# B2RE46 – cDNA, FLJ96923, highly similar to Homo sapiens ribophorin II (RPN2), mRNA, Homo sapiens

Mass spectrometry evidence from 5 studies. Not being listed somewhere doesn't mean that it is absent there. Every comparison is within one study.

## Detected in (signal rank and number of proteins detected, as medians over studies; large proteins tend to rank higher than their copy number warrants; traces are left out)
craniopharyngioma — no. 200 of 5300 (1 study)
liver microtissues — no. 170 of 1300 (1 study)
coronary artery smooth muscle cells — no. 490 of 3400 (1 study)
T2 cells — no. 1100 of 4700 (1 study)

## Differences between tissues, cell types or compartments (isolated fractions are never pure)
laser-microdissected formalin-fixed paraffin-embedded lung sections from people with idiopathic pulmonary fibrosis | blood vessels vs alveoli | 1.9× lower (n=3)